Title: Elongation factor Tu (OJ1126_D09.31-1), Oryza sativa

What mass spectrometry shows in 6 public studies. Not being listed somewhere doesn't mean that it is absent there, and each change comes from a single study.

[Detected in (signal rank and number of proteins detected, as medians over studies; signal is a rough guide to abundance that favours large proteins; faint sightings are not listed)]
  seedling: no. 19 of 4200 (1 study)
  leaf: no. 65 of 7800 (3 studies, 53 to 150)
  seed: no. 650 of 6000 (1 study)
  cultured cells: no. 1300 of 1900 (1 study)

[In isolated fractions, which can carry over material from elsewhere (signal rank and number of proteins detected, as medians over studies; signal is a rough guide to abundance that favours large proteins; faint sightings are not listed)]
  chloroplasts, membranes: no. 55 of 440 (1 study)

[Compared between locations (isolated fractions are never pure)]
  Oryza sativa | seed vs leaf | 2.9x lower (n=3)